**Homo sapiens SFRP4 – Secreted frizzled-related protein 4**

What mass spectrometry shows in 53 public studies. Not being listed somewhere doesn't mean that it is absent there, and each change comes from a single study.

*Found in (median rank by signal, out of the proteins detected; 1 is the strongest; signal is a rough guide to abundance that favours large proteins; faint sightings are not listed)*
- cortex-derived Silk-Ovarioids	no. 160 of 580 (1 study)
- medulla-derived Silk-Ovarioids	no. 190 of 580 (1 study)
- mitral valve	no. 230 of 780 (1 study)
- nucleus pulposus	no. 330 of 830 (1 study)
- aortic valve	no. 740 of 3800 (1 study)
- carotid atherosclerotic plaque	no. 800 of 4400 (1 study)
- NP/inner annulus fibrosus	no. 380 of 990 (1 study)
- inner annulus fibrosus	no. 380 of 970 (1 study)
- urine	no. 520 of 1500 (5 studies, 380 to 900)
- outer annulus fibrosus	no. 550 of 1500 (1 study)
- follicular fluid	no. 490 of 980 (1 study)
- aqueous humor	no. 530 of 1100 (3 studies, 460 to 740)
- cerebrospinal fluid	no. 600 of 1200 (9 studies, middle half 500 to 670)
- pancreatic tumor	no. 1600 of 7600 (3 studies, 1300 to 2200)
- endometrium	no. 1200 of 4000 (1 study)
- lymph node perfusate	no. 760 of 1500 (1 study)
- coronary artery smooth muscle cells	no. 1400 of 4000 (1 study)
- uterine fluid	no. 1100 of 2400 (1 study)
- valve interstitial cells	no. 2200 of 7600 (1 study)
- carotid artery	no. 1300 of 2200 (1 study)
- surgical drain fluid	no. 1200 of 1700 (1 study)
- pancreatic stroma	no. 2200 of 5300 (1 study)
- breast	no. 3000 of 6600 (2 studies, 2800 to 3200)
- exocrine pancreas parenchyma	no. 3200 of 5900 (1 study)
- tumor	no. 3400 of 6200 (1 study)
- synovial fibroblasts	no. 3400 of 6000 (1 study)
- pleura	no. 3300 of 5500 (1 study)
- thoracic aorta	no. 3800 of 6800 (1 study)
- ovarian tumor	no. 3900 of 6800 (2 studies, 3700 to 4100)
- lung	no. 5000 of 9800 (2 studies, 4600 to 5400)
- iPSC-derived astrocytes (Homo sapiens with JC polyomavirus)	no. 4500 of 7600 (1 study)

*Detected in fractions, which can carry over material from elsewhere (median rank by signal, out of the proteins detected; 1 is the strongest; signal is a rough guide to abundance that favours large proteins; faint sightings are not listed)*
- aorta, heparin cation exchange peak	no. 180 of 1900 (1 study)
- iPSC-derived astrocytes, extracellular vesicles	no. 390 of 3600 (1 study)
- iPSC-derived astrocytes, culture medium	no. 420 of 3100 (1 study)
- adipose-derived mesenchymal stromal cells, culture medium	no. 480 of 3700 (2 studies, 120 to 840)
- iPSC-derived astrocytes, extracellular vesicles (Homo sapiens with JC polyomavirus)	no. 630 of 3600 (1 study)
- bone marrow mesenchymal stromal cells, culture medium	no. 560 of 1900 (1 study)
- stem cells from human exfoliated deciduous teeth, culture medium	no. 630 of 2100 (1 study)
- dental pulp stem cells, culture medium	no. 660 of 2300 (1 study)

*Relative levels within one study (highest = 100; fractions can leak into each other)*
- fractions of aorta: heparin cation exchange peak 100, whole extract 7, anion exchange late peak 4

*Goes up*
- surgically resected breast tissue from patients with triple-negative breast cancer; triple-negative breast tumor vs matched adjacent non-tumor tissue: 2× (n=9)
- lung tissue of non-small cell lung cancer patients; lung tumor vs normal tumor-adjacent tissue: 3.6× (n=25)
- conditioned medium of immortalized Duchenne muscular dystrophy human myotubes; TGFb1 (20 ng/ml, 5 h) vs untreated, both with control siRNA: 2.2× (n=3)

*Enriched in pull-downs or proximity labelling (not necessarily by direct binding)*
- human cerebrospinal fluid peptides in the flow-through of mixed-mode anion exchange glycopeptide enrichment; nanoparticle set A enrichment vs no nanoparticles: 9.4× (n=2)

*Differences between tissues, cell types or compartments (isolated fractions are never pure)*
- guanidine-HCl extracts of thoracic aortic aneurysm tissue from patients; heparin cation exchange peak vs protein extract: 16× higher (n=4)
- Homo sapiens culture medium; dermal stromal cell secretome vs adipose stromal cell secretome: 77× lower (n=3)